# V5HPS8 (Putative actin-binding lim zn-finger protein limatin involved in axon guidance) in Ixodes ricinus

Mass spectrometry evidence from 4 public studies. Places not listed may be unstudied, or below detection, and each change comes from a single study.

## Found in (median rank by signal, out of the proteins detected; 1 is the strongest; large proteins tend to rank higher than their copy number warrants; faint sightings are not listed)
  midgut; no. 230 of 810 (4 studies, 190 to 330)

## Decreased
  two days of feeding vs unfed [midgut of Ixodes ricinus nymphs]: quantified only in unfed (n=3)
  fully fed vs unfed [midgut of Ixodes ricinus nymphs]: 5.8x (n=3)
  1 day of feeding vs unfed [midgut of adult female Ixodes ricinus ticks]: 3x (n=3)
  3 days of feeding vs unfed [midgut of adult female Ixodes ricinus ticks]: 4.7x (n=3)
  5 days of feeding vs unfed [midgut of adult female Ixodes ricinus ticks]: 4.3x (n=3)
  6 days after detachment vs unfed [midgut of adult female Ixodes ricinus ticks]: 4.2x (n=3)
  11 days after detachment vs unfed [midgut of adult female Ixodes ricinus ticks]: 4.8x (n=3)